## GTP-binding protein 1 (gtpbp1) in Danio rerio

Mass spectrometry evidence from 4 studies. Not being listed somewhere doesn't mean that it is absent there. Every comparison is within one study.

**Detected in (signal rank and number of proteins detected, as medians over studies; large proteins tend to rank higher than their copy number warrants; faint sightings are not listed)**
• PAC2 cells: rank 1600 of 6400 (1 study)
• embryo: rank 2800 of 7700 (1 study)
• larval trunk: rank 3600 of 6800 (1 study)
• larva: rank 3700 of 6000 (1 study)

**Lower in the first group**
• zebrafish PAC2 embryonic cell line cultured cells | day 28 (late stationary phase) vs day 4 (early exponential phase) | 1.5× (n=3)